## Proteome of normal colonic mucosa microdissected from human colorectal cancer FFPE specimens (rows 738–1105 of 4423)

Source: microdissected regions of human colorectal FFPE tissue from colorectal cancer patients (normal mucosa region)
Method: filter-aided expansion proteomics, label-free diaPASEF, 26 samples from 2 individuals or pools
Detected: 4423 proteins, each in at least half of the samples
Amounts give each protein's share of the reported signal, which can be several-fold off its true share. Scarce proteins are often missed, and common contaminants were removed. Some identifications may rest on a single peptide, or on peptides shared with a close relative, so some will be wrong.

SEPTIN2 (Septin-2) [Q15019]: 270 ppm; TMCO1 (Calcium load-activated calcium channel) [Q9UM00]: 260 ppm; TMPO (Lamina-associated polypeptide 2, isoforms beta/gamma) [P42167]: 260 ppm; IQGAP2 (Ras GTPase-activating-like protein IQGAP2) [Q13576]: 260 ppm; EPCAM (Epithelial cell adhesion molecule) [P16422]: 260 ppm; GALK1 (Galactokinase) [P51570]: 260 ppm; GSR (Glutathione reductase, mitochondrial) [P00390]: 260 ppm; L3MBTL2 (Lethal(3)malignant brain tumor-like protein 2) [Q969R5]: 260 ppm, detected in 24 of 26; SEC22B (Vesicle-trafficking protein SEC22b) [O75396]: 260 ppm; HNRNPH1 (Heterogeneous nuclear ribonucleoprotein H) [P31943]: 260 ppm; ITGA1 (Integrin alpha-1) [P56199]: 260 ppm; LYPLAL1 (Lysophospholipase-like protein 1) [Q5VWZ2]: 260 ppm; HNRNPF (Heterogeneous nuclear ribonucleoprotein F) [P52597]: 260 ppm; LAP3 (Cytosol aminopeptidase) [P28838]: 260 ppm; TXNDC17 (Thioredoxin domain-containing protein 17) [Q9BRA2]: 260 ppm; CAPG (Macrophage-capping protein) [P40121]: 260 ppm; RPS8 (Small ribosomal subunit protein eS8) [P62241]: 260 ppm; FAM162A (Protein FAM162A) [Q96A26]: 260 ppm.
RCC1 (Regulator of chromosome condensation) [P18754]: 260 ppm; LHPP (Phospholysine phosphohistidine inorganic pyrophosphate phosphatase) [Q9H008]: 260 ppm; RALA (Ras-related protein Ral-A) [P11233]: 260 ppm; ADRM1 (Proteasomal ubiquitin receptor ADRM1) [Q16186]: 260 ppm; HARS1 (Histidine--tRNA ligase, cytoplasmic) [P12081]: 260 ppm; VTA1 (Vacuolar protein sorting-associated protein VTA1 homolog) [Q9NP79]: 260 ppm; EPB41L2 (Band 4.1-like protein 2) [O43491]: 260 ppm; MYLK (Myosin light chain kinase, smooth muscle) [Q15746]: 260 ppm; PSMB4 (Proteasome subunit beta type-4) [P28070]: 260 ppm; CYC1 (Cytochrome c1, heme protein, mitochondrial) [P08574]: 260 ppm, detected in 24 of 26; PSMD3 (26S proteasome non-ATPase regulatory subunit 3) [O43242]: 260 ppm; PRPS2 (Ribose-phosphate pyrophosphokinase 2) [P11908]: 260 ppm; PPP6R3 (Serine/threonine-protein phosphatase 6 regulatory subunit 3) [Q5H9R7]: 260 ppm, detected in 25 of 26; VTN (Vitronectin) [P04004]: 260 ppm; SERPING1 (Plasma protease C1 inhibitor) [P05155]: 250 ppm; EHD4 (EH domain-containing protein 4) [Q9H223]: 250 ppm; AP2B1 (AP-2 complex subunit beta) [P63010]: 250 ppm; MBTPS1 (Membrane-bound transcription factor site-1 protease) [Q14703]: 250 ppm.
NSUN2 (RNA cytosine C(5)-methyltransferase NSUN2) [Q08J23]: 250 ppm; APOB (Apolipoprotein B-100) [P04114]: 250 ppm; DNPH1 (5-hydroxymethyl-dUMP N-hydrolase) [O43598]: 250 ppm, detected in 25 of 26; RBP3 (Retinol-binding protein 3) [P10745]: 250 ppm, detected in 20 of 26; GCN1 (Stalled ribosome sensor GCN1) [Q92616]: 250 ppm; ACSL3 (Fatty acid CoA ligase Acsl3) [O95573]: 250 ppm; RPL30 (Large ribosomal subunit protein eL30) [P62888]: 250 ppm; ITIH1 (Inter-alpha-trypsin inhibitor heavy chain H1) [P19827]: 250 ppm; USO1 (General vesicular transport factor p115) [O60763]: 250 ppm; ST6GALNAC6 (Alpha-N-acetylgalactosaminide alpha-2,6-sialyltransferase 6) [Q969X2]: 250 ppm, detected in 24 of 26; CYCS (Cytochrome c) [P99999]: 250 ppm; OGN (Mimecan) [P20774]: 250 ppm; POR (NADPH--cytochrome P450 reductase) [P16435]: 250 ppm; SNRPD3 (Small nuclear ribonucleoprotein Sm D3) [P62318]: 250 ppm; SPTLC1 (Serine palmitoyltransferase 1) [O15269]: 250 ppm, detected in 25 of 26; TCERG1 (Transcription elongation regulator 1) [O14776]: 250 ppm; RPS21 (Small ribosomal subunit protein eS21) [P63220]: 250 ppm; MAPK3 (Mitogen-activated protein kinase 3) [P27361]: 250 ppm.
SEPTIN7 (Septin-7) [Q16181]: 250 ppm; KNG1 (Kininogen-1) [P01042]: 250 ppm; KHDRBS1 (KH domain-containing, RNA-binding, signal transduction-associated protein 1) [Q07666]: 250 ppm; TPR (Nucleoprotein TPR) [P12270]: 250 ppm; PGAM5 (Serine/threonine-protein phosphatase PGAM5, mitochondrial) [Q96HS1]: 250 ppm; MPDU1 (Mannose-P-dolichol utilization defect 1 protein) [O75352]: 250 ppm; EIF2S1 (Eukaryotic translation initiation factor 2 subunit 1) [P05198]: 250 ppm; PDIA5 (Protein disulfide-isomerase A5) [Q14554]: 250 ppm; CLIC4 (Chloride intracellular channel protein 4) [Q9Y696]: 250 ppm; AK3 (GTP:AMP phosphotransferase AK3, mitochondrial) [Q9UIJ7]: 250 ppm; TTC38 (Tetratricopeptide repeat protein 38) [Q5R3I4]: 250 ppm; COPG2 (Coatomer subunit gamma-2) [Q9UBF2]: 250 ppm; CD63 (CD63 antigen) [P08962]: 250 ppm; CYRIB (CYFIP-related Rac1 interactor B) [Q9NUQ9]: 240 ppm; IDH3G (Isocitrate dehydrogenase [NAD] subunit gamma, mitochondrial) [P51553]: 240 ppm; KIAA2013 (Uncharacterized protein KIAA2013) [Q8IYS2]: 240 ppm; SNRNP70 (U1 small nuclear ribonucleoprotein 70 kDa) [P08621]: 240 ppm; ADD1 (Alpha-adducin) [P35611]: 240 ppm.
MAP4K4 (Mitogen-activated protein kinase kinase kinase kinase 4) [O95819]: 240 ppm, detected in 22 of 26; CLTA (Clathrin light chain A) [P09496]: 240 ppm; PCNA (Proliferating cell nuclear antigen) [P12004]: 240 ppm; MPO (Myeloperoxidase) [P05164]: 240 ppm; FKBP3 (Peptidyl-prolyl cis-trans isomerase FKBP3) [Q00688]: 240 ppm; SEC24D (Protein transport protein Sec24D) [O94855]: 240 ppm; ATP5MG (ATP synthase F(0) complex subunit g, mitochondrial) [O75964]: 240 ppm; AOC1 (Diamine oxidase [copper-containing]) [P19801]: 240 ppm; PAK2 (Serine/threonine-protein kinase PAK 2) [Q13177]: 240 ppm; ECHS1 (Enoyl-CoA hydratase, mitochondrial) [P30084]: 240 ppm; RER1 (Protein RER1) [O15258]: 240 ppm, detected in 24 of 26; UBE2M (NEDD8-conjugating enzyme Ubc12) [P61081]: 240 ppm; RPL18A (Large ribosomal subunit protein eL20) [Q02543]: 240 ppm; CAVIN1 (Caveolae-associated protein 1) [Q6NZI2]: 240 ppm; NIBAN2 (Protein Niban 2) [Q96TA1]: 240 ppm; ATP6V1B2 (V-type proton ATPase subunit B, brain isoform) [P21281]: 240 ppm; SERBP1 (SERPINE1 mRNA-binding protein 1) [Q8NC51]: 240 ppm; HNRNPA3 (Heterogeneous nuclear ribonucleoprotein A3) [P51991]: 240 ppm.
FBP1 (Fructose-1,6-bisphosphatase 1) [P09467]: 240 ppm; TMED9 (Transmembrane emp24 domain-containing protein 9) [Q9BVK6]: 240 ppm; SRSF1 (Serine/arginine-rich splicing factor 1) [Q07955]: 240 ppm; DDOST (Dolichyl-diphosphooligosaccharide--protein glycosyltransferase 48 kDa subunit) [P39656]: 240 ppm; CCAR2 (Cell cycle and apoptosis regulator protein 2) [Q8N163]: 240 ppm; MFAP4 (Microfibril-associated glycoprotein 4) [P55083]: 240 ppm, detected in 23 of 26; RBM14 (RNA-binding protein 14) [Q96PK6]: 240 ppm; NAMPT (Nicotinamide phosphoribosyltransferase) [P43490]: 240 ppm; GMFB (Glia maturation factor beta) [P60983]: 240 ppm; ATP1B1 (Sodium/potassium-transporting ATPase subunit beta-1) [P05026]: 240 ppm; AP3B1 (AP-3 complex subunit beta-1) [O00203]: 240 ppm; KTN1 (Kinectin) [Q86UP2]: 240 ppm; LGALS1 (Galectin-1) [P09382]: 240 ppm; CTSZ (Cathepsin Z) [Q9UBR2]: 240 ppm; UBE2V1 (Ubiquitin-conjugating enzyme E2 variant 1) [Q13404]: 240 ppm; EMD (Emerin) [P50402]: 240 ppm; DRAP1 (Dr1-associated corepressor) [Q14919]: 240 ppm; PDCD10 (Programmed cell death protein 10) [Q9BUL8]: 240 ppm.
PCCB (Propionyl-CoA carboxylase beta chain, mitochondrial) [P05166]: 230 ppm; IGHV3-74 (Immunoglobulin heavy variable 3-74) [A0A0B4J1X5]: 230 ppm, detected in 25 of 26; PLIN3 (Perilipin-3) [O60664]: 230 ppm; SMC1A (Structural maintenance of chromosomes protein 1A) [Q14683]: 230 ppm; PSMD2 (26S proteasome non-ATPase regulatory subunit 2) [Q13200]: 230 ppm; UBA2 (SUMO-activating enzyme subunit 2) [Q9UBT2]: 230 ppm; NOMO2 (BOS complex subunit NOMO2) [Q5JPE7]: 230 ppm; TARDBP (TAR DNA-binding protein 43) [Q13148]: 230 ppm; VARS1 (Valine--tRNA ligase) [P26640]: 230 ppm; LIN7C (Protein lin-7 homolog C) [Q9NUP9]: 230 ppm; GFUS (GDP-L-fucose synthase) [Q13630]: 230 ppm; H2BC20P (Putative histone H2B type 2-C) [Q6DN03]: 230 ppm; BUB3 (Mitotic checkpoint protein BUB3) [O43684]: 230 ppm; SLC35B2 (Adenosine 3'-phospho 5'-phosphosulfate transporter 1) [Q8TB61]: 230 ppm; EPHX1 (Epoxide hydrolase 1) [P07099]: 230 ppm; PSMB1 (Proteasome subunit beta type-1) [P20618]: 230 ppm; MAT2A (S-adenosylmethionine synthase isoform type-2) [P31153]: 230 ppm; COMT (Catechol O-methyltransferase) [P21964]: 230 ppm.
HCFC1 (Host cell factor 1) [P51610]: 230 ppm; RAB18 (Ras-related protein Rab-18) [Q9NP72]: 230 ppm; ASL (Argininosuccinate lyase) [P04424]: 230 ppm; HSD17B12 (Very-long-chain 3-oxoacyl-CoA reductase) [Q53GQ0]: 230 ppm; ARFGAP2 (ADP-ribosylation factor GTPase-activating protein 2) [Q8N6H7]: 230 ppm; PEPD (Xaa-Pro dipeptidase) [P12955]: 230 ppm; SHMT1 (Serine hydroxymethyltransferase, cytosolic) [P34896]: 230 ppm; CPT2 (Carnitine O-palmitoyltransferase 2, mitochondrial) [P23786]: 230 ppm; EIF5 (Eukaryotic translation initiation factor 5) [P55010]: 230 ppm; AP1G1 (AP-1 complex subunit gamma-1) [O43747]: 230 ppm; CCDC124 (Coiled-coil domain-containing protein 124) [Q96CT7]: 230 ppm; LRRC47 (Leucine-rich repeat-containing protein 47) [Q8N1G4]: 230 ppm; APOA4 (Apolipoprotein A-IV) [P06727]: 230 ppm; PSMD12 (26S proteasome non-ATPase regulatory subunit 12) [O00232]: 230 ppm; GTF2I (General transcription factor II-I) [P78347]: 230 ppm; USP5 (Ubiquitin carboxyl-terminal hydrolase 5) [P45974]: 230 ppm; AZGP1 (Zinc-alpha-2-glycoprotein) [P25311]: 230 ppm; RPS6 (Small ribosomal subunit protein eS6) [P62753]: 230 ppm.
SRP68 (Signal recognition particle subunit SRP68) [Q9UHB9]: 230 ppm; LAD1 (Ladinin-1) [O00515]: 230 ppm; BGN (Biglycan) [P21810]: 230 ppm; SMC3 (Structural maintenance of chromosomes protein 3) [Q9UQE7]: 230 ppm; TRAP1 (Heat shock protein 75 kDa, mitochondrial) [Q12931]: 230 ppm; GMPPB (Mannose-1-phosphate guanylyltransferase catalytic subunit beta) [Q9Y5P6]: 230 ppm; SARNP (SAP domain-containing ribonucleoprotein) [P82979]: 230 ppm; DHRS7 (Dehydrogenase/reductase SDR family member 7) [Q9Y394]: 230 ppm; TOP1 (DNA topoisomerase 1) [P11387]: 220 ppm; ETFA (Electron transfer flavoprotein subunit alpha, mitochondrial) [P13804]: 220 ppm; SSB (Lupus La protein) [P05455]: 220 ppm; PAICS (Bifunctional phosphoribosylaminoimidazole carboxylase/phosphoribosylaminoimidazole succinocarboxamide synthetase) [P22234]: 220 ppm; MYO6 (Unconventional myosin-VI) [Q9UM54]: 220 ppm; ALDH18A1 (Delta-1-pyrroline-5-carboxylate synthase) [P54886]: 220 ppm; FARSA (Phenylalanine--tRNA ligase alpha subunit) [Q9Y285]: 220 ppm; PML (Protein PML) [P29590]: 220 ppm; TFF3 (Trefoil factor 3) [Q07654]: 220 ppm, detected in 24 of 26; MVD (Diphosphomevalonate decarboxylase) [P53602]: 220 ppm.
SEC23A (Protein transport protein Sec23A) [Q15436]: 220 ppm; RPL23A (Large ribosomal subunit protein uL23) [P62750]: 220 ppm; DDX3X (ATP-dependent RNA helicase DDX3X) [O00571]: 220 ppm; PPP1CB (Serine/threonine-protein phosphatase PP1-beta catalytic subunit) [P62140]: 220 ppm; UPF1 (Regulator of nonsense transcripts 1) [Q92900]: 220 ppm; RTN1 (Reticulon-1) [Q16799]: 220 ppm; CHMP1B (Charged multivesicular body protein 1b) [Q7LBR1]: 220 ppm; APOA2 (Apolipoprotein A-II) [P02652]: 220 ppm, detected in 25 of 26; RNPEP (Aminopeptidase B) [Q9H4A4]: 220 ppm; SYVN1 (E3 ubiquitin-protein ligase synoviolin) [Q86TM6]: 220 ppm; ERAP1 (Endoplasmic reticulum aminopeptidase 1) [Q9NZ08]: 220 ppm; TRMT11 (tRNA (guanine(10)-N(2))-methyltransferase TRMT11) [Q7Z4G4]: 220 ppm, detected in 18 of 26; SFN (14-3-3 protein sigma) [P31947]: 220 ppm; NDUFS2 (NADH dehydrogenase [ubiquinone] iron-sulfur protein 2, mitochondrial) [O75306]: 220 ppm; NSFL1C (NSFL1 cofactor p47) [Q9UNZ2]: 220 ppm; ACOT9 (Acyl-coenzyme A thioesterase 9, mitochondrial) [Q9Y305]: 220 ppm; LAMB1 (Laminin subunit beta-1) [P07942]: 220 ppm; AGFG1 (Arf-GAP domain and FG repeat-containing protein 1) [P52594]: 220 ppm.
SBDS (Ribosome maturation protein SBDS) [Q9Y3A5]: 220 ppm; SF3A1 (Splicing factor 3A subunit 1) [Q15459]: 220 ppm; IGHV3-64 (Immunoglobulin heavy variable 3-64) [A0A075B6Q5]: 220 ppm; PDHX (Pyruvate dehydrogenase protein X component, mitochondrial) [O00330]: 220 ppm; PCCA (Propionyl-CoA carboxylase alpha chain, mitochondrial) [P05165]: 220 ppm; SRSF6 (Serine/arginine-rich splicing factor 6) [Q13247]: 220 ppm; PSAP (Prosaposin) [P07602]: 220 ppm, detected in 25 of 26; EDC4 (Enhancer of mRNA-decapping protein 4) [Q6P2E9]: 220 ppm; CAD (Multifunctional protein CAD) [P27708]: 220 ppm; NAPA (Alpha-soluble NSF attachment protein) [P54920]: 220 ppm; ELAVL1 (ELAV-like protein 1) [Q15717]: 220 ppm; RAB6A (Ras-related protein Rab-6A) [P20340]: 220 ppm; IGHV4-34 (Immunoglobulin heavy variable 4-34) [P06331]: 220 ppm; PNPT1 (Polyribonucleotide nucleotidyltransferase 1, mitochondrial) [Q8TCS8]: 220 ppm; ILF2 (Interleukin enhancer-binding factor 2) [Q12905]: 220 ppm; FASN (Fatty acid synthase) [P49327]: 220 ppm; UGGT1 (UDP-glucose:glycoprotein glucosyltransferase 1) [Q9NYU2]: 220 ppm; ZYX (Zyxin) [Q15942]: 220 ppm.
STK39 (STE20/SPS1-related proline-alanine-rich protein kinase) [Q9UEW8]: 220 ppm, detected in 24 of 26; CTSG (Cathepsin G) [P08311]: 220 ppm; HNRNPUL2 (Heterogeneous nuclear ribonucleoprotein U-like protein 2) [Q1KMD3]: 220 ppm; SRPRA (Signal recognition particle receptor subunit alpha) [P08240]: 220 ppm; SNRNP200 (U5 small nuclear ribonucleoprotein 200 kDa helicase) [O75643]: 220 ppm; DKC1 (H/ACA ribonucleoprotein complex subunit DKC1) [O60832]: 220 ppm; RPS20 (Small ribosomal subunit protein uS10) [P60866]: 220 ppm; IGHV3-21 (Immunoglobulin heavy variable 3-21) [A0A0B4J1V1]: 210 ppm; PREP (Prolyl endopeptidase) [P48147]: 210 ppm; CD9 (CD9 antigen) [P21926]: 210 ppm; HLA-B (HLA class I histocompatibility antigen, B alpha chain) [P01889]: 210 ppm; PRKAR2A (cAMP-dependent protein kinase type II-alpha regulatory subunit) [P13861]: 210 ppm; PSMB10 (Proteasome subunit beta type-10) [P40306]: 210 ppm; SRRT (Serrate RNA effector molecule homolog) [Q9BXP5]: 210 ppm; CNP (2',3'-cyclic-nucleotide 3'-phosphodiesterase) [P09543]: 210 ppm; GALNT2 (Polypeptide N-acetylgalactosaminyltransferase 2) [Q10471]: 210 ppm; RPL14 (Large ribosomal subunit protein eL14) [P50914]: 210 ppm; VPS29 (Vacuolar protein sorting-associated protein 29) [Q9UBQ0]: 210 ppm.
MTCH1 (Mitochondrial carrier homolog 1) [Q9NZJ7]: 210 ppm; RAB25 (Ras-related protein Rab-25) [P57735]: 210 ppm, detected in 25 of 26; LAMP1 (Lysosome-associated membrane glycoprotein 1) [P11279]: 210 ppm; EFEMP1 (EGF-containing fibulin-like extracellular matrix protein 1) [Q12805]: 210 ppm, detected in 25 of 26; RPL32 (Large ribosomal subunit protein eL32) [P62910]: 210 ppm; TIAL1 (Nucleolysin TIAR) [Q01085]: 210 ppm; PSMB2 (Proteasome subunit beta type-2) [P49721]: 210 ppm; PALLD (Palladin) [Q8WX93]: 210 ppm; TP53I11 (Tumor protein p53-inducible protein 11) [O14683]: 210 ppm, detected in 25 of 26; ITGB2 (Integrin beta-2) [P05107]: 210 ppm; H1-10 (Histone H1.10) [Q92522]: 210 ppm; DBNL (Drebrin-like protein) [Q9UJU6]: 210 ppm; AHSA1 (Activator of 90 kDa heat shock protein ATPase homolog 1) [O95433]: 210 ppm; LPCAT3 (Lysophospholipid acyltransferase 5) [Q6P1A2]: 210 ppm; SEC61B (Protein transport protein Sec61 subunit beta) [P60468]: 210 ppm; ACIN1 (Apoptotic chromatin condensation inducer in the nucleus) [Q9UKV3]: 210 ppm; GRPEL1 (GrpE protein homolog 1, mitochondrial) [Q9HAV7]: 210 ppm; PRPSAP2 (Phosphoribosyl pyrophosphate synthase-associated protein 2) [O60256]: 210 ppm.
PKP3 (Plakophilin-3) [Q9Y446]: 210 ppm; LYPLA2 (Acyl-protein thioesterase 2) [O95372]: 210 ppm; SEC24C (Protein transport protein Sec24C) [P53992]: 210 ppm; CPSF6 (Cleavage and polyadenylation specificity factor subunit 6) [Q16630]: 210 ppm; CLINT1 (Clathrin interactor 1) [Q14677]: 210 ppm; MYO1G (Unconventional myosin-Ig) [B0I1T2]: 210 ppm; CYBRD1 (Plasma membrane ascorbate-dependent reductase CYBRD1) [Q53TN4]: 210 ppm; CAVIN3 (Caveolae-associated protein 3) [Q969G5]: 210 ppm; ATP8B1 (Phospholipid-transporting ATPase IC) [O43520]: 210 ppm, detected in 25 of 26; HVCN1 (Voltage-gated hydrogen channel 1) [Q96D96]: 210 ppm; GHITM (Growth hormone-inducible transmembrane protein) [Q9H3K2]: 210 ppm; SPON1 (Spondin-1) [Q9HCB6]: 210 ppm, detected in 25 of 26; DHX15 (ATP-dependent RNA helicase DHX15) [O43143]: 210 ppm; UAP1 (UDP-N-acetylhexosamine pyrophosphorylase) [Q16222]: 210 ppm; COPS3 (COP9 signalosome complex subunit 3) [Q9UNS2]: 210 ppm; TM9SF3 (Transmembrane 9 superfamily member 3) [Q9HD45]: 210 ppm; SEC23B (Protein transport protein Sec23B) [Q15437]: 210 ppm; UBE2N (Ubiquitin-conjugating enzyme E2 N) [P61088]: 210 ppm.
A1BG (Alpha-1B-glycoprotein) [P04217]: 210 ppm; PSMD1 (26S proteasome non-ATPase regulatory subunit 1) [Q99460]: 210 ppm; RAB5C (Ras-related protein Rab-5C) [P51148]: 210 ppm; PGLS (6-phosphogluconolactonase) [O95336]: 210 ppm; RRAS (Ras-related protein R-Ras) [P10301]: 210 ppm; ARL8B (ADP-ribosylation factor-like protein 8B) [Q9NVJ2]: 210 ppm; UBL5 (Ubiquitin-like protein 5) [Q9BZL1]: 200 ppm, detected in 25 of 26; LONP1 (Lon protease homolog, mitochondrial) [P36776]: 200 ppm; NPEPPS (Puromycin-sensitive aminopeptidase) [P55786]: 200 ppm; EIF4B (Eukaryotic translation initiation factor 4B) [P23588]: 200 ppm; PGRMC1 (Membrane-associated progesterone receptor component 1) [O00264]: 200 ppm; IVD (Isovaleryl-CoA dehydrogenase, mitochondrial) [P26440]: 200 ppm; GSPT1 (Eukaryotic peptide chain release factor GTP-binding subunit ERF3A) [P15170]: 200 ppm; EIF2S3 (Eukaryotic translation initiation factor 2 subunit 3) [P41091]: 200 ppm; SERPINC1 (Antithrombin-III) [P01008]: 200 ppm; LGALS3BP (Galectin-3-binding protein) [Q08380]: 200 ppm; CNN2 (Calponin-2) [Q99439]: 200 ppm; SART3 (Spliceosome associated factor 3, U4/U6 recycling protein) [Q15020]: 200 ppm.
COX7A2L (Cytochrome c oxidase subunit 7A2-like, mitochondrial) [O14548]: 200 ppm; DNM1L (Dynamin-1-like protein) [O00429]: 200 ppm; RNH1 (Ribonuclease inhibitor) [P13489]: 200 ppm; PTPN11 (Tyrosine-protein phosphatase non-receptor type 11) [Q06124]: 200 ppm; NIT2 (Omega-amidase NIT2) [Q9NQR4]: 200 ppm; PAFAH1B1 (Platelet-activating factor acetylhydrolase IB subunit beta) [P43034]: 200 ppm; ATAD3A (ATPase family AAA domain-containing protein 3A) [Q9NVI7]: 200 ppm; CD47 (Leukocyte surface antigen CD47) [Q08722]: 200 ppm; EIF3B (Eukaryotic translation initiation factor 3 subunit B) [P55884]: 200 ppm; LRBA (Lipopolysaccharide-responsive and beige-like anchor protein) [P50851]: 200 ppm; RAB5B (Ras-related protein Rab-5B) [P61020]: 200 ppm; RBM12 (RNA-binding protein 12) [Q9NTZ6]: 200 ppm; ASMTL (Probable bifunctional dTTP/UTP pyrophosphatase/methyltransferase protein) [O95671]: 200 ppm; PARK7 (Parkinson disease protein 7) [Q99497]: 200 ppm; ENDOD1 (Endonuclease domain-containing 1 protein) [O94919]: 200 ppm; VCAN (Versican core protein) [P13611]: 200 ppm; PCYOX1 (Prenylcysteine oxidase 1) [Q9UHG3]: 200 ppm; ARL6IP5 (PRA1 family protein 3) [O75915]: 200 ppm.
ZC3HAV1 (Zinc finger CCCH-type antiviral protein 1) [Q7Z2W4]: 200 ppm; XPO1 (Exportin-1) [O14980]: 200 ppm; PABPC1 (Polyadenylate-binding protein 1) [P11940]: 200 ppm; MAPRE1 (Microtubule-associated protein RP/EB family member 1) [Q15691]: 200 ppm; UBXN1 (UBX domain-containing protein 1) [Q04323]: 200 ppm, detected in 24 of 26; GPS1 (COP9 signalosome complex subunit 1) [Q13098]: 200 ppm; GSTA1 (Glutathione S-transferase A1) [P08263]: 200 ppm, detected in 25 of 26; ZG16 (Zymogen granule membrane protein 16) [O60844]: 200 ppm, detected in 24 of 26; SCFD1 (Sec1 family domain-containing protein 1) [Q8WVM8]: 200 ppm; NUTF2 (Nuclear transport factor 2) [P61970]: 200 ppm; HTATIP2 (Protein HTATIP2) [Q9BUP3]: 200 ppm; KRT20 (Keratin, type I cytoskeletal 20) [P35900]: 200 ppm, detected in 23 of 26; CA2 (Carbonic anhydrase 2) [P00918]: 200 ppm; HNRNPAB (Heterogeneous nuclear ribonucleoprotein A/B) [Q99729]: 200 ppm; CFB (Complement factor B) [P00751]: 200 ppm; TMEM33 (Transmembrane protein 33) [P57088]: 190 ppm; CPT1A (Carnitine O-palmitoyltransferase 1, liver isoform) [P50416]: 190 ppm; SPMIP1 (Protein SPMIP1) [A0A1B0GUX0]: 190 ppm.
SLC25A25 (Mitochondrial adenyl nucleotide antiporter SLC25A25) [Q6KCM7]: 190 ppm, detected in 16 of 26; CRYL1 (Lambda-crystallin homolog) [Q9Y2S2]: 190 ppm; GRB2 (Growth factor receptor-bound protein 2) [P62993]: 190 ppm; DHRS4 (Dehydrogenase/reductase SDR family member 4) [Q9BTZ2]: 190 ppm; RPL27 (Large ribosomal subunit protein eL27) [P61353]: 190 ppm; NDEL1 (Nuclear distribution protein nudE-like 1) [Q9GZM8]: 190 ppm, detected in 18 of 26; SFXN1 (Sideroflexin-1) [Q9H9B4]: 190 ppm; MFAP2 (Microfibrillar-associated protein 2) [P55001]: 190 ppm; NUDT21 (Cleavage and polyadenylation specificity factor subunit 5) [O43809]: 190 ppm; RCN1 (Reticulocalbin-1) [Q15293]: 190 ppm; ADK (Adenosine kinase) [P55263]: 190 ppm; NHERF1 (Na(+)/H(+) exchange regulatory cofactor NHE-RF1) [O14745]: 190 ppm; CCR7 (C-C chemokine receptor type 7) [P32248]: 190 ppm, detected in 15 of 26; GALE (UDP-glucose 4-epimerase) [Q14376]: 190 ppm; SULT1B1 (Sulfotransferase 1B1) [O43704]: 190 ppm, detected in 25 of 26; PRR15 (Proline-rich protein 15) [Q8IV56]: 190 ppm, detected in 24 of 26; FXR1 (RNA-binding protein FXR1) [P51114]: 190 ppm; PRPF31 (U4/U6 small nuclear ribonucleoprotein Prp31) [Q8WWY3]: 190 ppm.
IST1 (IST1 homolog) [P53990]: 190 ppm; B2M (Beta-2-microglobulin) [P61769]: 190 ppm; AIMP1 (Aminoacyl tRNA synthase complex-interacting multifunctional protein 1) [Q12904]: 190 ppm; PTGFRN (Prostaglandin F2 receptor negative regulator) [Q9P2B2]: 190 ppm; NDUFB10 (NADH dehydrogenase [ubiquinone] 1 beta subcomplex subunit 10) [O96000]: 190 ppm; UBR4 (E3 ubiquitin-protein ligase UBR4) [Q5T4S7]: 190 ppm; TCEA1 (Transcription elongation factor A protein 1) [P23193]: 190 ppm; LTA4H (Leukotriene A-4 hydrolase) [P09960]: 190 ppm; ATP6V1E1 (V-type proton ATPase subunit E 1) [P36543]: 190 ppm; PSMA3 (Proteasome subunit alpha type-3) [P25788]: 190 ppm; RAB3D (Ras-related protein Rab-3D) [O95716]: 190 ppm, detected in 23 of 26; TFG (Protein TFG) [Q92734]: 190 ppm; MRPL38 (Large ribosomal subunit protein mL38) [Q96DV4]: 190 ppm; PSMD8 (26S proteasome non-ATPase regulatory subunit 8) [P48556]: 190 ppm; LRRC59 (Leucine-rich repeat-containing protein 59) [Q96AG4]: 190 ppm; WASF2 (Actin-binding protein WASF2) [Q9Y6W5]: 190 ppm; SRC (Proto-oncogene tyrosine-protein kinase Src) [P12931]: 190 ppm; DHCR7 (7-dehydrocholesterol reductase) [Q9UBM7]: 190 ppm.
FAM114A1 (Protein NOXP20) [Q8IWE2]: 190 ppm; CCAR1 (Cell division cycle and apoptosis regulator protein 1) [Q8IX12]: 190 ppm; COX7A2 (Cytochrome c oxidase subunit 7A2, mitochondrial) [P14406]: 190 ppm; ALDH1B1 (Aldehyde dehydrogenase X, mitochondrial) [P30837]: 190 ppm; ACAT2 (Acetyl-CoA acetyltransferase, cytosolic) [Q9BWD1]: 190 ppm; NCAM1 (Neural cell adhesion molecule 1) [P13591]: 190 ppm, detected in 25 of 26; HDHD5 (Haloacid dehalogenase-like hydrolase domain-containing 5) [Q9BXW7]: 190 ppm; BCAS1 (Breast carcinoma-amplified sequence 1) [O75363]: 190 ppm, detected in 25 of 26; GNG5 (Guanine nucleotide-binding protein G(I)/G(S)/G(O) subunit gamma-5) [P63218]: 190 ppm, detected in 17 of 26; RPL37A (Large ribosomal subunit protein eL43) [P61513]: 190 ppm, detected in 22 of 26; RPS12 (Small ribosomal subunit protein eS12) [P25398]: 190 ppm; DGLUCY (D-glutamate cyclase, mitochondrial) [Q7Z3D6]: 190 ppm; ARPC1B (Actin-related protein 2/3 complex subunit 1B) [O15143]: 190 ppm; SCIN (Scinderin) [Q9Y6U3]: 190 ppm; ARF5 (ADP-ribosylation factor 5) [P84085]: 190 ppm; TMEM198 (Transmembrane protein 198) [Q66K66]: 190 ppm, detected in 25 of 26; AMFR (E3 ubiquitin-protein ligase AMFR) [Q9UKV5]: 190 ppm, detected in 23 of 26; ZC3H15 (Zinc finger CCCH domain-containing protein 15) [Q8WU90]: 190 ppm, detected in 25 of 26.
MRRF (Ribosome-recycling factor, mitochondrial) [Q96E11]: 190 ppm; PTCD3 (Small ribosomal subunit protein mS39) [Q96EY7]: 190 ppm; CPNE3 (Copine-3) [O75131]: 190 ppm; ATP5ME (ATP synthase F(0) complex subunit e, mitochondrial) [P56385]: 180 ppm; PLCG2 (1-phosphatidylinositol 4,5-bisphosphate phosphodiesterase gamma-2) [P16885]: 180 ppm; NDUFS5 (NADH dehydrogenase [ubiquinone] iron-sulfur protein 5) [O43920]: 180 ppm; ARFGEF2 (Brefeldin A-inhibited guanine nucleotide-exchange protein 2) [Q9Y6D5]: 180 ppm; THSD4 (Thrombospondin type-1 domain-containing protein 4) [Q6ZMP0]: 180 ppm.